# GDE1, GP-PDE domain-containing protein, Gallus gallus [A0A1D5PNJ4]

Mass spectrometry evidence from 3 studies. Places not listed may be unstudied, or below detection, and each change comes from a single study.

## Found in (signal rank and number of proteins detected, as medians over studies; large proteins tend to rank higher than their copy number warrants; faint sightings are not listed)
brain — rank 3300 of 6300 (1 study)

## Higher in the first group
chondrogenic micromass cultures from chicken embryonic limb bud chondroprogenitor cells; day 15 vs day 1 of chondrogenic culture: 1.9× (n=3)

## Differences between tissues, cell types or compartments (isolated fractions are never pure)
Gallus gallus embryo cells; migrasomes (collagen) vs cell body: 4.1× higher (n=3)